**MXR2 (Peptide methionine sulfoxide reductase 2), Saccharomyces cerevisiae**

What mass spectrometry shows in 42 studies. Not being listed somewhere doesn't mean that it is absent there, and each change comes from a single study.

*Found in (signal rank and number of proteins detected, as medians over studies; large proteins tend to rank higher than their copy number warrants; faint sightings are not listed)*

  colonies	rank 900 of 2500 (1 study)
  meiotic cells	rank 1400 of 2600 (1 study)
  cultured cells	rank 1800 of 3700 (38 studies, middle half 1500 to 2200)

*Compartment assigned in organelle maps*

  mitochondrion	yeast cells

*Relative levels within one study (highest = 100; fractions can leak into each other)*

  fractions of cultured cells: 30 kDa filter retentate 100, 50 kDa filter retentate 78, 100 kDa filter retentate 46

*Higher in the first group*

  tunicamycin (4 h) vs untreated, in wild-type Saccharomyces cerevisiae cells grown in SCD medium: 2.5× (n=4)

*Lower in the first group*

  2 h recovery vs YPE growth, wild type, in Saccharomyces cerevisiae cells: 1.7× (n=3)

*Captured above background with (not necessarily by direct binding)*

  HA-PUB1 mutant N pull-down vs background control pull-down, in anti-HA pull-downs from Saccharomyces cerevisiae cell lysates: 2.3× (n=5)